ABHD11 – abhydrolase domain containing 11 in Sus scrofa

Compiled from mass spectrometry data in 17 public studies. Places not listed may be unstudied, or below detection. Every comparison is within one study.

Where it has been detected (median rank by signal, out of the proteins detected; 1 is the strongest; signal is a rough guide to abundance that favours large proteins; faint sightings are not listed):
right ventricle; #300 of 5000 (1 study)
left ventricle; #330 of 5000 (1 study)
left atrium; #360 of 5200 (1 study)
right atrium; #410 of 5200 (1 study)
cerebral cortex; #910 of 4600 (1 study)
heart left ventricle; #710 of 2400 (2 studies, 670 to 760)
heart; #750 of 2400 (1 study)
pancreatic ductal organoids; #1800 of 8300 (1 study)
caudate nucleus; #1400 of 5100 (1 study)
anterior pituitary cells; #1600 of 6400 (1 study)
longissimus dorsi muscle; #1600 of 5100 (1 study)
kidney; #1300 of 3300 (1 study)
sperm; #1100 of 1700 (1 study)
pancreas; #2300 of 6500 (2 studies, 1600 to 3000)
liver; #2200 of 5600 (1 study)
duodenum; #2000 of 3500 (1 study)
skeletal muscle; #2000 of 3000 (1 study)
lung; #3200 of 4600 (1 study)
lung; #4200 of 6100 (1 study)

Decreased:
longissimus dorsi muscle of small-body Lijiang pigs | 6 months vs 0 months old, small-body Lijiang pigs | 3.1-fold (n=3)